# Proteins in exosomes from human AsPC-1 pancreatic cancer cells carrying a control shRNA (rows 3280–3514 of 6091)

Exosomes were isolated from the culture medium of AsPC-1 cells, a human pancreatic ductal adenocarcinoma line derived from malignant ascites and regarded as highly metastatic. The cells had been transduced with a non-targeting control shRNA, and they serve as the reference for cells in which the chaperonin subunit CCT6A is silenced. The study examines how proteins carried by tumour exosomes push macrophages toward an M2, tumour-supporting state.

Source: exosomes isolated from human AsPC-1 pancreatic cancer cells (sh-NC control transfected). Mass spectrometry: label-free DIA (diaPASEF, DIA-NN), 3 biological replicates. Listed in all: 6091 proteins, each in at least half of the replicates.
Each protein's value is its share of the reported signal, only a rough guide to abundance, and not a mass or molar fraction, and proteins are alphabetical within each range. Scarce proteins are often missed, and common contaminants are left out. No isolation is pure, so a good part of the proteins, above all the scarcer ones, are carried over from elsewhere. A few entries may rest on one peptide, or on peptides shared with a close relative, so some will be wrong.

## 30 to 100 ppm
ABHD12 (Lysophosphatidylserine lipase ABHD12) [Q8N2K0]; ACY1 (Aminoacylase-1) [Q03154]; ADNP (Activity-dependent neuroprotector homeobox protein) [Q9H2P0]; AKAP8L (A-kinase anchor protein 8-like) [Q9ULX6]; ANGPTL2 (Angiopoietin-related protein 2) [Q9UKU9]; AP1S1 (AP-1 complex subunit sigma-1A) [P61966]; ARHGAP36 (Rho GTPase-activating protein 36) [Q6ZRI8]; ASCC3 (Activating signal cointegrator 1 complex subunit 3) [Q8N3C0]; ASH2L (Set1/Ash2 histone methyltransferase complex subunit ASH2) [Q9UBL3]; ATP5PB (ATP synthase peripheral stalk subunit b, mitochondrial) [P24539]; ATRN (Attractin) [O75882]; B4GALNT1 (Beta-1,4 N-acetylgalactosaminyltransferase 1) [Q00973]; B4GAT1 (Beta-1,4-glucuronyltransferase 1) [O43505]; BACC1 (BPTF-associated chromatin complex component 1) [Q8IXM2]; C11orf68 (UPF0696 protein C11orf68) [Q9H3H3]; CDK4 (Cyclin-dependent kinase 4) [P11802]; CHAF1A (Chromatin assembly factor 1 subunit A) [Q13111]; COBL (Protein cordon-bleu) [O75128]; COMMD10 (COMM domain-containing protein 10) [Q9Y6G5]; COMMD9 (COMM domain-containing protein 9) [Q9P000].
COPS7A (COP9 signalosome complex subunit 7a) [Q9UBW8]; CRTAP (Cartilage-associated protein) [O75718]; DCTN3 (Dynactin subunit 3) [O75935]; DNPEP (Aspartyl aminopeptidase) [Q9ULA0]; DPYSL3 (Dihydropyrimidinase-related protein 3) [Q14195]; ECI1 (Enoyl-CoA delta isomerase 1, mitochondrial) [P42126]; F8 (Coagulation factor VIII) [P00451]; FAM133A (Protein FAM133A) [Q8N9E0]; GGPS1 (Geranylgeranyl pyrophosphate synthase) [O95749]; HEATR3 (HEAT repeat-containing protein 3) [Q7Z4Q2]; IGFBP7 (Insulin-like growth factor-binding protein 7) [Q16270]; ITFG1 (T-cell immunomodulatory protein) [Q8TB96]; KYNU (Kynureninase) [Q16719]; LGMN (Legumain) [Q99538]; LIG1 (DNA ligase 1) [P18858]; LSM3 (U6 snRNA-associated Sm-like protein LSm3) [P62310]; MPST (3-mercaptopyruvate sulfurtransferase) [P25325]; MRPS25 (Small ribosomal subunit protein mS25) [P82663]; MTCH2 (Mitochondrial carrier homolog 2) [Q9Y6C9]; MTHFR (Methylenetetrahydrofolate reductase (NADPH)) [P42898].
MTIF2 (Translation initiation factor IF-2, mitochondrial) [P46199]; MVD (Diphosphomevalonate decarboxylase) [P53602]; NCAPD2 (Condensin complex subunit 1) [Q15021]; NDUFS3 (NADH dehydrogenase [ubiquinone] iron-sulfur protein 3, mitochondrial) [O75489]; NMI (N-myc-interactor) [Q13287]; PATL1 (Protein PAT1 homolog 1) [Q86TB9]; PDCD11 (Protein RRP5 homolog) [Q14690]; PDPK1 (3-phosphoinositide-dependent protein kinase 1) [O15530]; PGLYRP1 (Peptidoglycan recognition protein 1) [O75594]; PGM3 (Phosphoacetylglucosamine mutase) [O95394]; PIK3R4 (Phosphoinositide 3-kinase regulatory subunit 4) [Q99570]; PPM1A (Protein phosphatase 1A) [P35813]; PPM1F (Protein phosphatase 1F) [P49593]; PPP1R18 (Phostensin) [Q6NYC8]; PSMD10 (26S proteasome non-ATPase regulatory subunit 10) [O75832]; PTPN1 (Tyrosine-protein phosphatase non-receptor type 1) [P18031]; RAB24 (Ras-related protein Rab-24) [Q969Q5]; RABGAP1L (Rab GTPase-activating protein 1-like) [Q5R372]; RANBP3 (Ran-binding protein 3) [Q9H6Z4]; RECQL (ATP-dependent DNA helicase Q1) [P46063].
RPRD1B (Regulation of nuclear pre-mRNA domain-containing protein 1B) [Q9NQG5]; RSF1 (Remodeling and spacing factor 1) [Q96T23]; SCIN (Scinderin) [Q9Y6U3]; SH3BGRL2 (SH3 domain-binding glutamic acid-rich-like protein 2) [Q9UJC5]; SKIC3 (Superkiller complex protein 3) [Q6PGP7]; STOML2 (Stomatin-like protein 2, mitochondrial) [Q9UJZ1]; THOC1 (THO complex subunit 1) [Q96FV9]; TMEM59 (Transmembrane protein 59) [Q9BXS4]; TNIK (TRAF2 and NCK-interacting protein kinase) [Q9UKE5]; TSPAN5 (Tetraspanin-5) [P62079]; ULK3 (Serine/threonine-protein kinase ULK3) [Q6PHR2]; USP19 (Ubiquitin carboxyl-terminal hydrolase 19) [O94966]; WDR75 (WD repeat-containing protein 75) [Q8IWA0]; ZNF638 (Zinc finger protein 638) [Q14966].

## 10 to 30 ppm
ABCD3 (ATP-binding cassette sub-family D member 3) [P28288]; ACTR10 (Actin-related protein 10) [Q9NZ32]; ACTR6 (Actin-related protein 6) [Q9GZN1]; ADGRL2 (Adhesion G protein-coupled receptor L2) [O95490]; AIF1 (Allograft inflammatory factor 1) [P55008]; ALDH18A1 (Delta-1-pyrroline-5-carboxylate synthase) [P54886]; ALDH7A1 (Alpha-aminoadipic semialdehyde dehydrogenase) [P49419]; ANAPC7 (Anaphase-promoting complex subunit 7) [Q9UJX3]; ANLN (Anillin) [Q9NQW6]; ANXA8 (Annexin A8) [P13928]; ARFIP1 (Arfaptin-1) [P53367]; ARHGAP25 (Rho GTPase-activating protein 25) [P42331]; ATG5 (Autophagy protein 5) [Q9H1Y0]; ATP2C1 (Calcium-transporting ATPase type 2C member 1) [P98194]; ATP6V0A2 (V-type proton ATPase 116 kDa subunit a 2) [Q9Y487]; ATRIP (ATR-interacting protein) [Q8WXE1]; AUH (Methylglutaconyl-CoA hydratase, mitochondrial) [Q13825]; C1R (Complement C1r subcomponent) [P00736].
CDC16 (Cell division cycle protein 16 homolog) [Q13042]; CDC42BPB (Serine/threonine-protein kinase MRCK beta) [Q9Y5S2]; CDC42SE1 (CDC42 small effector protein 1) [Q9NRR8]; CDK5RAP3 (CDK5 regulatory subunit-associated protein 3) [Q96JB5]; CEP170 (Centrosomal protein of 170 kDa) [Q5SW79]; CLIP2 (CAP-Gly domain-containing linker protein 2) [Q9UDT6]; COLEC12 (Collectin-12) [Q5KU26]; COMP (Cartilage oligomeric matrix protein) [P49747]; COPS6 (COP9 signalosome complex subunit 6) [Q7L5N1]; CSNK1G1 (Casein kinase I isoform gamma-1) [Q9HCP0]; CXCL1 (Growth-regulated alpha protein) [P09341]; DAG1 (Dystroglycan 1) [Q14118]; DCTN6 (Dynactin subunit 6) [O00399]; DDA1 (DET1- and DDB1-associated protein 1) [Q9BW61]; DIP2C (Disco-interacting protein 2 homolog C) [Q9Y2E4]; DMXL1 (DmX-like protein 1) [Q9Y485]; DNAJC11 (DnaJ homolog subfamily C member 11) [Q9NVH1]; DPP4 (Dipeptidyl peptidase 4) [P27487].
DTYMK (Thymidylate kinase) [P23919]; EHD2 (EH domain-containing protein 2) [Q9NZN4]; EIF1 (Eukaryotic translation initiation factor 1) [P41567]; ELP1 (Elongator complex protein 1) [O95163]; ENAH (Protein enabled homolog) [Q8N8S7]; EPPK1 (Epiplakin) [P58107]; ERCC2 (General transcription and DNA repair factor IIH helicase subunit XPD) [P18074]; EXOSC1 (Exosome complex component CSL4) [Q9Y3B2]; FAM177A1 (Protein FAM177A1) [Q8N128]; FMR1 (Fragile X messenger ribonucleoprotein 1) [Q06787]; GIPC1 (PDZ domain-containing protein GIPC1) [O14908]; GLMP (Glycosylated lysosomal membrane protein) [Q8WWB7]; GOLGA2 (Golgin subfamily A member 2) [Q08379]; GOLM2 (Protein GOLM2) [Q6P4E1]; GPA33 (Cell surface A33 antigen) [Q99795]; GPD2 (Glycerol-3-phosphate dehydrogenase, mitochondrial) [P43304]; GPR107 (Protein GPR107) [Q5VW38]; GTF2E1 (General transcription factor IIE subunit 1) [P29083].
GTF3C4 (General transcription factor 3C polypeptide 4) [Q9UKN8]; HAL (Histidine ammonia-lyase) [P42357]; HCN1 (Potassium/sodium hyperpolarization-activated cyclic nucleotide-gated channel 1) [O60741]; HDAC3 (Histone deacetylase 3) [O15379]; HECTD1 (E3 ubiquitin-protein ligase HECTD1) [Q9ULT8]; HGD (Homogentisate 1,2-dioxygenase) [Q93099]; HINT2 (Adenosine 5'-monophosphoramidase HINT2) [Q9BX68]; IKBKE (Inhibitor of nuclear factor kappa-B kinase subunit epsilon) [Q14164]; INTS13 (Integrator complex subunit 13) [Q9NVM9]; IREB2 (Iron-responsive element-binding protein 2) [P48200]; IRGQ (Immunity-related GTPase family Q protein) [Q8WZA9]; JMJD6 (Bifunctional arginine demethylase and lysyl-hydroxylase JMJD6) [Q6NYC1]; KIF23 (Kinesin-like protein KIF23) [Q02241]; KLC2 (Kinesin light chain 2) [Q9H0B6]; KLC4 (Kinesin light chain 4) [Q9NSK0]; KLKB1 (Plasma kallikrein) [P03952]; LACTB (Serine beta-lactamase-like protein LACTB, mitochondrial) [P83111]; LDLR (Low-density lipoprotein receptor) [P01130].
LYPLAL1 (Lysophospholipase-like protein 1) [Q5VWZ2]; MAEA (E3 ubiquitin-protein transferase MAEA) [Q7L5Y9]; MAP1A (Microtubule-associated protein 1A) [P78559]; MBD3 (Methyl-CpG-binding domain protein 3) [O95983]; MEAF6 (Chromatin modification-related protein MEAF6) [Q9HAF1]; MED20 (Mediator of RNA polymerase II transcription subunit 20) [Q9H944]; MFSD2A (Sodium-dependent lysophosphatidylcholine symporter 1) [Q8NA29]; MICALL1 (MICAL-like protein 1) [Q8N3F8]; MITD1 (MIT domain-containing protein 1) [Q8WV92]; MME (Neprilysin) [P08473]; MSI2 (RNA-binding protein Musashi homolog 2) [Q96DH6]; MTARC2 (Mitochondrial amidoxime reducing component 2) [Q969Z3]; NAA16 (N-alpha-acetyltransferase 16, NatA auxiliary subunit) [Q6N069]; NDUFV1 (NADH dehydrogenase [ubiquinone] flavoprotein 1, mitochondrial) [P49821]; NDUFV2 (NADH dehydrogenase [ubiquinone] flavoprotein 2, mitochondrial) [P19404]; NEK6 (Serine/threonine-protein kinase Nek6) [Q9HC98]; NID1 (Nidogen-1) [P14543]; NUP88 (Nuclear pore complex protein Nup88) [Q99567].
OGDH (2-oxoglutarate dehydrogenase complex component E1) [Q02218]; OSTC (Oligosaccharyltransferase complex subunit OSTC) [Q9NRP0]; PAK1IP1 (p21-activated protein kinase-interacting protein 1) [Q9NWT1]; PAN2 (PAN2-PAN3 deadenylation complex catalytic subunit PAN2) [Q504Q3]; PCOLCE (Procollagen C-endopeptidase enhancer 1) [Q15113]; PFDN4 (Prefoldin subunit 4) [Q9NQP4]; PHF21A (PHD finger protein 21A) [H0YCM5]; PHF23 (PHD finger protein 23) [Q9BUL5]; PLEKHO1 (Pleckstrin homology domain-containing family O member 1) [Q53GL0]; PLSCR3 (Phospholipid scramblase 3) [Q9NRY6]; POGZ (Pogo transposable element with ZNF domain) [Q7Z3K3]; PPP2R5C (Serine/threonine-protein phosphatase 2A 56 kDa regulatory subunit gamma isoform) [Q13362]; PREB (Guanine nucleotide-exchange factor SEC12) [Q9HCU5]; PRKCA (Protein kinase C alpha type) [P17252]; PRXL2A (Peroxiredoxin-like 2A) [Q9BRX8]; PSME4 (Proteasome activator complex subunit 4) [Q14997]; PYCARD (Apoptosis-associated speck-like protein containing a CARD) [Q9ULZ3]; QRSL1 (Glutamyl-tRNA(Gln) amidotransferase subunit A, mitochondrial) [Q9H0R6].
RAB11FIP1 (Rab11 family-interacting protein 1) [Q6WKZ4]; RAB12 (Ras-related protein Rab-12) [Q6IQ22]; RABEP2 (Rab GTPase-binding effector protein 2) [Q9H5N1]; RASSF2 (Ras association domain-containing protein 2) [P50749]; RBM22 (Pre-mRNA-splicing factor RBM22) [Q9NW64]; RBM42 (RNA-binding protein 42) [Q9BTD8]; RELT (Tumor necrosis factor receptor superfamily member 19L) [Q969Z4]; RFC4 (Replication factor C subunit 4) [P35249]; RGS14 (Regulator of G-protein signaling 14) [O43566]; RILPL2 (RILP-like protein 2) [Q969X0]; RIOX1 (Ribosomal oxygenase 1) [Q9H6W3]; RIPK1 (Receptor-interacting serine/threonine-protein kinase 1) [Q13546]; RNF213 (E3 ubiquitin-protein ligase RNF213) [Q63HN8]; RPA2 (Replication protein A 32 kDa subunit) [P15927]; SBNO1 (Protein strawberry notch homolog 1) [A3KN83]; SEC23A (Protein transport protein Sec23A) [Q15436]; SLC11A2 (Natural resistance-associated macrophage protein 2) [P49281]; SLC30A5 (Proton-coupled zinc antiporter SLC30A5) [Q8TAD4].
SNRPC (U1 small nuclear ribonucleoprotein C) [P09234]; SNX12 (Sorting nexin-12) [Q9UMY4]; SOWAHC (Ankyrin repeat domain-containing protein SOWAHC) [Q53LP3]; SPOCK1 (Testican-1) [Q08629]; STARD10 (START domain-containing protein 10) [Q9Y365]; STRIP1 (Striatin-interacting protein 1) [Q5VSL9]; STT3B (Dolichyl-diphosphooligosaccharide--protein glycosyltransferase subunit STT3B) [Q8TCJ2]; STX16 (Syntaxin-16) [O14662]; SULT1C4 (Sulfotransferase 1C4) [O75897]; SULT1E1 (Sulfotransferase 1E1) [P49888]; SUMF2 (Inactive C-alpha-formylglycine-generating enzyme 2) [Q8NBJ7]; SUPV3L1 (ATP-dependent RNA helicase SUPV3L1, mitochondrial) [Q8IYB8]; SUSD3 (Sushi domain-containing protein 3) [Q96L08]; SUZ12 (Polycomb protein SUZ12) [Q15022]; TAOK2 (Serine/threonine-protein kinase TAO2) [Q9UL54]; TBC1D13 (TBC1 domain family member 13) [Q9NVG8]; TBL3 (Transducin beta-like protein 3) [Q12788]; TFE3 (Transcription factor E3) [P19532].
TGFBR2 (TGF-beta receptor type-2) [P37173]; TNFAIP8L2 (Tumor necrosis factor alpha-induced protein 8-like protein 2) [Q6P589]; TNFSF14 (Tumor necrosis factor ligand superfamily member 14) [O43557]; TOR4A (Torsin-4A) [Q9NXH8]; TRAPPC1 (Trafficking protein particle complex subunit 1) [Q9Y5R8]; TSNAX (Translin-associated protein X) [Q99598]; TTC1 (Tetratricopeptide repeat protein 1) [Q99614]; UBTD2 (Ubiquitin domain-containing protein 2) [Q8WUN7]; UPP1 (Uridine phosphorylase 1) [Q16831]; USP16 (Ubiquitin carboxyl-terminal hydrolase 16) [Q9Y5T5]; VAMP4 (Vesicle-associated membrane protein 4) [O75379]; VPS8 (Vacuolar protein sorting-associated protein 8 homolog) [Q8N3P4]; VWA5A (von Willebrand factor A domain-containing protein 5A) [O00534]; VWF (von Willebrand factor) [P04275]; YTHDF1 (YTH domain-containing family protein 1) [Q9BYJ9]; ZNF219 (Zinc finger protein 219) [Q9P2Y4]; ZWILCH (Protein zwilch homolog) [Q9H900].